# Schizosaccharomyces pombe lnp1 Endoplasmic reticulum junction formation protein lunapark

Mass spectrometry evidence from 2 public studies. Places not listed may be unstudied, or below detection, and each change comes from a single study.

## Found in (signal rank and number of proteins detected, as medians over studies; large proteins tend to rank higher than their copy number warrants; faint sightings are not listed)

cultured cells	no. 1800 of 3600 (1 study)

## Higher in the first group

Schizosaccharomyces pombe whole-cell lysates | phosphate-free medium for 8 h vs before starvation | 1.3×
Schizosaccharomyces pombe whole-cell lysates | phosphate-free medium for 12 h vs before starvation | 1.4×